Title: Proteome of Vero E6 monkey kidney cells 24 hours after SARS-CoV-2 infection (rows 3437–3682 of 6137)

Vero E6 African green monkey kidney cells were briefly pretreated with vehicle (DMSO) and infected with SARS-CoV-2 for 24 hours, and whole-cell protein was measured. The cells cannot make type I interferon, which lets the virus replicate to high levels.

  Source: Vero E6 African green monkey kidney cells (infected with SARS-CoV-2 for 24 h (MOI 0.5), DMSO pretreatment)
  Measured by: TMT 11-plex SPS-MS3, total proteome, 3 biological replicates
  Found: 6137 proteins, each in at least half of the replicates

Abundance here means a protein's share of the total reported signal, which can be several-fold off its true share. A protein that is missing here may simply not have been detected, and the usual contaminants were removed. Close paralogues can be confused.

Mediator of RNA polymerase II transcription subunit 8 (MED8): 95 ppm; Discoidin, CUB and LCCL domain containing 2 (DCBLD2): 95 ppm; Jade family PHD finger 3 (JADE3): 95 ppm; Mitochondrial rRNA methyltransferase 3 (MRM3): 95 ppm; Heterogeneous nuclear ribonucleoprotein A1 like 2 (HNRNPA1L2): 94 ppm; IMP U3 small nucleolar ribonucleoprotein 3 (IMP3): 94 ppm; GIT ArfGAP 1 (GIT1): 94 ppm; Transmembrane p24 trafficking protein 5 (TMED5): 94 ppm; Methionine synthase (MTR): 94 ppm; Regulatory associated protein of MTOR complex 1 (RPTOR): 94 ppm; HEXIM P-TEFb complex subunit 1 (HEXIM1): 94 ppm; Erythrocyte membrane protein band 4.1 (EPB41): 94 ppm; NFKB inhibitor interacting Ras like 2 (NKIRAS2): 94 ppm; Protein S100 (S100A16): 94 ppm; Forkhead box K1 (FOXK1): 94 ppm; GST C-terminal domain-containing protein (EEF1E1): 94 ppm; Protein kinase domain-containing protein (A0A0D9S9G5): 94 ppm; MAP7 domain containing 1 (MAP7D1): 94 ppm; Enoyl-CoA hydratase domain containing 3 (ECHDC3): 94 ppm.
RB binding protein 6, ubiquitin ligase (RBBP6): 94 ppm; Galectin (LGALSL): 94 ppm; Oxidation resistance 1 (OXR1): 94 ppm; WW domain containing adaptor with coiled-coil (WAC): 94 ppm; Procollagen-lysine,2-oxoglutarate 5-dioxygenase 3 (PLOD3): 94 ppm; G protein pathway suppressor 1 (GPS1): 94 ppm; G protein subunit beta 2 (GNB2): 94 ppm; Trimethylguanosine synthase 1 (TGS1): 94 ppm; Inositol-3-phosphate synthase 1 (ISYNA1): 94 ppm; Serine and arginine rich splicing factor 4 (SRSF4): 94 ppm; Chitobiosyldiphosphodolichol beta-mannosyltransferase (A0A0D9R8V2): 94 ppm; Zinc finger C2HC-type containing 1A (ZC2HC1A): 94 ppm; BSD domain containing 1 (BSDC1): 94 ppm; Chromosome 20 open reading frame 27 (C20orf27): 94 ppm; Rab5 GDP/GTP exchange factor (A0A0D9S0A4): 94 ppm; Tetratricopeptide repeat domain 38 (TTC38): 94 ppm; Gem nuclear organelle associated protein 4 (GEMIN4): 93 ppm; Small ribosomal subunit protein eS28 (A0A0D9SAC9): 93 ppm; CDGSH iron sulfur domain 3 (CISD3): 93 ppm.
Eyes absent homolog (EYA3): 93 ppm; BAI1 associated protein 2 like 1 (BAIAP2L1): 93 ppm; Coiled-coil domain containing 86 (CCDC86): 93 ppm; Cilia and flagella associated protein 100 (CFAP100): 93 ppm; Phosphorylase kinase catalytic subunit gamma 2 (PHKG2): 93 ppm; Xylulokinase (XYLB): 93 ppm; Chromosome 1 open reading frame 50 (C1orf50): 93 ppm; Ferredoxin 1 (FDX1): 93 ppm; CWC15 spliceosome associated protein homolog (CWC15): 93 ppm; Lysine demethylase 6A (KDM6A): 93 ppm; NADH-cytochrome b5 reductase (CYB5R3): 93 ppm; Polyamine modulated factor 1 (PMF1): 93 ppm; Homer scaffold protein 1 (HOMER1): 93 ppm; Solute carrier family 25 member 11 (SLC25A11): 93 ppm; Protein tyrosine phosphatase non-receptor type 2 (PTPN2): 93 ppm; Kelch like family member 26 (KLHL26): 93 ppm; Cellular communication network factor 1 (CCN1): 93 ppm; Nuclear assembly factor 1 ribonucleoprotein (NAF1): 93 ppm; Fermitin family member 2 (FERMT2): 93 ppm.
General transcription factor IIH subunit 4 (GTF2H4): 92 ppm; Isochorismatase domain containing 1 (ISOC1): 92 ppm; Dishevelled segment polarity protein 2 (DVL2): 92 ppm; CAP-Gly domain containing linker protein 2 (CLIP2): 92 ppm; AKT1 substrate 1 (AKT1S1): 92 ppm; Amyloid beta precursor like protein 2 (APLP2): 92 ppm; Component of oligomeric golgi complex 4 (COG4): 92 ppm; Biogenesis of lysosomal organelles complex 1 subunit 1 (BLOC1S1): 92 ppm; Forkhead box J3 (FOXJ3): 92 ppm; G protein pathway suppressor 2 (GPS2): 92 ppm; Chromodomain helicase DNA binding protein 7 (CHD7): 92 ppm; Nudix hydrolase 16 (NUDT16): 92 ppm; Glypican 1 (GPC1): 92 ppm; Receptor expression-enhancing protein (REEP3): 92 ppm; Peroxisomal biogenesis factor 6 (PEX6): 92 ppm; Prolylcarboxypeptidase (PRCP): 92 ppm; Trans-golgi network protein 2 (TGOLN2): 92 ppm; WD repeat domain phosphoinositide-interacting protein 4 (WDR45): 92 ppm; Helicase, lymphoid specific (HELLS): 92 ppm.
Serine palmitoyltransferase long chain base subunit 3 (SPTLC3): 92 ppm; Origin recognition complex subunit 2 (ORC2): 92 ppm; Tim44 domain-containing protein (A0A0D9S3J0): 92 ppm; Mediator of RNA polymerase II transcription subunit 16 (MED16): 92 ppm; Centrosomal protein 85 (CEP85): 92 ppm; Protein O-fucosyltransferase 2 (POFUT2): 91 ppm; PPFIA binding protein 1 (PPFIBP1): 91 ppm; GPALPP motifs-containing protein 1 (A0A0D9RYW0): 91 ppm; Zinc ribbon domain containing 2 (ZNRD2): 91 ppm; TYR_PHOSPHATASE_2 domain-containing protein (A0A0D9S7Y2): 91 ppm; Zinc finger protein 706 (ZNF706): 91 ppm; Cyclin-dependent kinases regulatory subunit (A0A0D9R4P8): 91 ppm; CD99 molecule like 2 (CD99L2): 91 ppm; Muskelin 1 (MKLN1): 91 ppm; ADP ribosylation factor 5 (ARF5): 91 ppm; SWI/SNF related, matrix associated, actin dependent regulator of chromatin, subfamily e, member 1 (SMARCE1): 91 ppm; Euchromatic histone lysine methyltransferase 1 (EHMT1): 91 ppm; Inositol hexakisphosphate and diphosphoinositol-pentakisphosphate kinase (PPIP5K2): 91 ppm; MI domain-containing protein (A0A0D9R291): 91 ppm.
Zinc finger C3HC-type containing 1 (ZC3HC1): 91 ppm; MORC family CW-type zinc finger 3 (MORC3): 91 ppm; Raftlin, lipid raft linker 1 (RFTN1): 91 ppm; Melanotransferrin (MELTF): 91 ppm; Protein kinase C (PRKCI): 91 ppm; Rho/Rac guanine nucleotide exchange factor 2 (ARHGEF2): 91 ppm; Enhancer of zeste 2 polycomb repressive complex 2 subunit (EZH2): 91 ppm; SOS Ras/Rac guanine nucleotide exchange factor 1 (SOS1): 90 ppm; Phosphofurin acidic cluster sorting protein 1 (PACS1): 90 ppm; Olfactory receptor (OR1M1): 90 ppm; Tyrosine-protein kinase (JAK1): 90 ppm; Cyclin dependent kinase 16 (CDK16): 90 ppm; Histone-lysine N-methyltransferase SETD7 (SETD7): 90 ppm; Adenylyltransferase and sulfurtransferase MOCS3 (MOCS3): 90 ppm; TBC1 domain family member 1 (TBC1D1): 90 ppm; CASK interacting protein 2 (CASKIN2): 90 ppm; Dmx like 2 (DMXL2): 90 ppm; RNA polymerase II subunit J (POLR2J): 90 ppm; Pseudouridine synthase 3 (PUS3): 90 ppm.
DEAH-box helicase 37 (DHX37): 90 ppm; Dolichyl-diphosphooligosaccharide--protein glycosyltransferase subunit DAD1 (DAD1): 90 ppm; Pericentriolar material 1 (PCM1): 90 ppm; Twisted gastrulation BMP signaling modulator 1 (TWSG1): 90 ppm; KIAA0319 like (KIAA0319L): 90 ppm; VPS33B interacting protein, apical-basolateral polarity regulator, spe-39 homolog (VIPAS39): 90 ppm; Immediate early response 3 interacting protein 1 (IER3IP1): 90 ppm; Nucleus accumbens associated 1 (NACC1): 89 ppm; Eukaryotic translation initiation factor 4E family member 2 (EIF4E2): 89 ppm; Kinesin-like protein (KIFC1): 89 ppm; Nicastrin (NCSTN): 89 ppm; Mediator complex subunit 23 (MED23): 89 ppm; General transcription factor IIH subunit 3 (GTF2H3): 89 ppm; Macrophage erythroblast attacher (MAEA): 89 ppm; LRRN4 C-terminal like (LRRN4CL): 89 ppm; Polynucleotide kinase 3'-phosphatase (PNKP): 89 ppm; TPX2 microtubule nucleation factor (TPX2): 89 ppm; Promyelocytic leukemia (PML): 89 ppm; Acyl-CoA thioesterase 8 (ACOT8): 89 ppm.
Tetraspanin (CD81): 89 ppm; Shroom family member 2 (SHROOM2): 89 ppm; Cell division cycle 23 (CDC23): 89 ppm; Caspase 6 (CASP6): 89 ppm; RB transcriptional corepressor 1 (RB1): 89 ppm; EPM2A interacting protein 1 (EPM2AIP1): 89 ppm; Rho GTPase activating protein 5 (ARHGAP5): 89 ppm; Ring finger protein 216 (RNF216): 89 ppm; WD repeat domain 6 (WDR6): 89 ppm; Family with sequence similarity 160 member B1 (FAM160B1): 89 ppm; MSL complex subunit 1 (MSL1): 89 ppm; Cyclin dependent kinase 4 (CDK4): 89 ppm; Obscurin like 1 (OBSL1): 89 ppm; Roundabout guidance receptor 2 (ROBO2): 89 ppm; Galectin (LGALS3): 89 ppm; Signal transducer and activator of transcription (STAT6): 88 ppm; Mitochondrial ribosomal protein S25 (MRPS25): 88 ppm; Centrosomal protein 41 (CEP41): 88 ppm; Syntaxin 17 (STX17): 88 ppm.
T-complex 11 like 1 (TCP11L1): 88 ppm; Importin 8 (IPO8): 88 ppm; STAM binding protein (STAMBP): 88 ppm; Trafficking protein particle complex 6A (TRAPPC6A): 88 ppm; Prune exopolyphosphatase 1 (PRUNE1): 88 ppm; Fibronectin type-III domain-containing protein (A0A0D9QXT3): 88 ppm; Methyltransferase like 26 (METTL26): 88 ppm; Syntaxin 7 (STX7): 88 ppm; Pribosyltran_N domain-containing protein (A0A0D9R6K0): 88 ppm; LIM domains containing 1 (LIMD1): 88 ppm; Hydroxyacylglutathione hydrolase (HAGH): 88 ppm; Pterin-4 alpha-carbinolamine dehydratase 2 (PCBD2): 88 ppm; Splicing factor 1 (SF1): 88 ppm; RNA binding motif protein X-linked 2 (RBMX2): 88 ppm; AP-3 complex subunit beta (AP3B2): 88 ppm; SP100 nuclear antigen (SP100): 88 ppm; Mitogen-activated protein kinase kinase kinase kinase 3 (MAP4K3): 88 ppm; FUN14 domain containing 2 (FUNDC2): 88 ppm; Telomere maintenance 2 (TELO2): 88 ppm.
Euchromatic histone lysine methyltransferase 2 (EHMT2): 88 ppm; Vacuolar protein sorting-associated protein 33A (VPS33A): 88 ppm; Protein transport protein SEC23 (SEC23B): 88 ppm; FYVE and coiled-coil domain containing 1 (FYCO1): 88 ppm; Disco interacting protein 2 homolog B (DIP2B): 88 ppm; Carnitine O-octanoyltransferase (CROT): 88 ppm; ER lumen protein-retaining receptor (KDELR1): 87 ppm; N-6 adenine-specific DNA methyltransferase 1 (N6AMT1): 87 ppm; EEF1A lysine methyltransferase 2 (EEF1AKMT2): 87 ppm; Cytoplasmic FMR1-interacting protein (CYFIP1): 87 ppm; Trafficking protein particle complex subunit (TRAPPC4): 87 ppm; Translocase of inner mitochondrial membrane 8 homolog B (TIMM8B): 87 ppm; Inhibitor of nuclear factor kappa B kinase regulatory subunit gamma (IKBKG): 87 ppm; Adhesion G protein-coupled receptor G1 (ADGRG1): 87 ppm; Anti-silencing function 1A histone chaperone (ASF1A): 87 ppm; WD repeat and FYVE domain containing 1 (WDFY1): 87 ppm; Hypoxanthine phosphoribosyltransferase (PRTFDC1): 87 ppm; DnaJ heat shock protein family (Hsp40) member C2 (DNAJC2): 87 ppm; Filamin A interacting protein 1 like (FILIP1L): 87 ppm.
tRNA splicing endonuclease subunit 15 (TSEN15): 87 ppm; Zinc finger CCCH-type containing 8 (ZC3H8): 87 ppm; SWI/SNF-related matrix-associated actin-dependent regulator of chromatin subfamily B member 1 (SMARCB1): 87 ppm; Peroxisomal trans-2-enoyl-CoA reductase (PECR): 87 ppm; Telomeric repeat-binding factor (TERF2): 87 ppm; BCAR1 scaffold protein, Cas family member (BCAR1): 87 ppm; SHC adaptor protein 1 (SHC1): 87 ppm; RIO kinase 2 (RIOK2): 87 ppm; Gem nuclear organelle associated protein 8 (A0A0D9SDJ2): 86 ppm; COMM domain containing 7 (COMMD7): 86 ppm; Zinc finger protein like 1 (ZFPL1): 86 ppm; Deoxycytidine kinase (DCK): 86 ppm; VPS37A subunit of ESCRT-I (VPS37A): 86 ppm; Ubiquitin like with PHD and ring finger domains 2 (UHRF2): 86 ppm; Golgin A1 (GOLGA1): 86 ppm; Epsin 3 (EPN3): 86 ppm; Valosin containing protein interacting protein 1 (VCPIP1): 86 ppm; Synaptosome associated protein 23 (SNAP23): 86 ppm; Vacuolar protein sorting 25 homolog (VPS25): 86 ppm.
Splicing factor SWAP (SFSWAP): 86 ppm; Myocardin related transcription factor A (MRTFA): 86 ppm; CDKN2A interacting protein (CDKN2AIP): 86 ppm; Transmembrane protein 126A (TMEM126A): 86 ppm; Integrin beta (ITGB2): 86 ppm; Trinucleotide repeat containing adaptor 6A (TNRC6A): 86 ppm; Carbonyl reductase 3 (CBR3): 86 ppm; Coiled-coil domain containing 51 (CCDC51): 86 ppm; Syntrophin beta 1 (SNTB1): 86 ppm; Solute carrier family 25 member 22 (SLC25A22): 86 ppm; Zinc finger C3H1-type containing (ZFC3H1): 86 ppm; Peptidylprolyl isomerase (FKBP8): 86 ppm; THAP domain containing 12 (THAP12): 86 ppm; DNA-directed RNA polymerase subunit beta (POLR3B): 86 ppm; DUF1716 domain-containing protein (CTNNBL1): 86 ppm; PDZ domain-containing protein (PDZD11): 86 ppm; PATJ crumbs cell polarity complex component (PATJ): 86 ppm; Mediator complex subunit 29 (MED29): 86 ppm; FCH domain only 2 (FCHO2): 85 ppm.
Proteasome subunit beta (PSMB9): 85 ppm; Caspase 9 (CASP9): 85 ppm; Smoothelin (SMTN): 85 ppm; Vesicle associated membrane protein 5 (VAMP5): 85 ppm; Phosducin domain-containing protein (A0A0D9RX77): 85 ppm; Kinesin-like protein (KIF3B): 85 ppm; HAUS augmin like complex subunit 1 (HAUS1): 85 ppm; BRF1 RNA polymerase III transcription initiation factor subunit (BRF1): 85 ppm; Ribosome biogenesis protein BOP1 (BOP1): 85 ppm; Succinate-semialdehyde dehydrogenase (ALDH5A1): 85 ppm; Secretory carrier-associated membrane protein (SCAMP4): 85 ppm; Tyrosyl-DNA phosphodiesterase 1 (TDP1): 85 ppm; Poly(A) polymerase gamma (PAPOLG): 85 ppm; Glycogen synthase kinase 3 beta (GSK3B): 85 ppm; Chromosome 7 open reading frame 50 (C7orf50): 85 ppm; G-patch domain containing 11 (GPATCH11): 85 ppm; DnaJ heat shock protein family (Hsp40) member B2 (DNAJB2): 85 ppm; CDC42 effector protein 4 (CDC42EP4): 85 ppm.